**Ectonucleoside triphosphate diphosphohydrolase 1 (ENTPD1), Sus scrofa**

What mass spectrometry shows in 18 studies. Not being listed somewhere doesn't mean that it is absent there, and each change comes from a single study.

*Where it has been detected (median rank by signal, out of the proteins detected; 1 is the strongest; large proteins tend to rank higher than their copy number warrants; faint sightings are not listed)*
heart; rank 320 of 2400 (1 study)
lung; rank 810 of 4600 (1 study)
granulosa cells; rank 740 of 3700 (2 studies, 280 to 1200)
pancreas; rank 1000 of 6900 (1 study)
lung; rank 890 of 4200 (2 studies, 750 to 1000)
small intestine submucosa; rank 680 of 1300 (1 study)
lung lower lobe; rank 1300 of 3200 (1 study)
right atrium; rank 1600 of 5200 (1 study)
glomerulus; rank 880 of 1400 (1 study)
lung upper lobe; rank 1500 of 2900 (1 study)
endometrium; rank 2100 of 5100 (1 study)
kidney; rank 1800 of 3300 (1 study)
pituitary gland; rank 2800 of 6400 (1 study)
left atrium; rank 2700 of 5200 (1 study)
proximal colon; rank 2400 of 3500 (1 study)
caudate nucleus; rank 3000 of 5100 (1 study)
right ventricle; rank 3200 of 5000 (1 study)
anterior pituitary cells; rank 3700 of 6400 (1 study)
left ventricle; rank 3300 of 5000 (1 study)

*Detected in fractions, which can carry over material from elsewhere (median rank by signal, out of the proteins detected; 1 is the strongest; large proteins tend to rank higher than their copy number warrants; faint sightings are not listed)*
gastric parietal cells, tubulovesicles; rank 490 of 2400 (1 study)
gastric parietal cells, stimulation-associated vesicles; rank 550 of 2400 (1 study)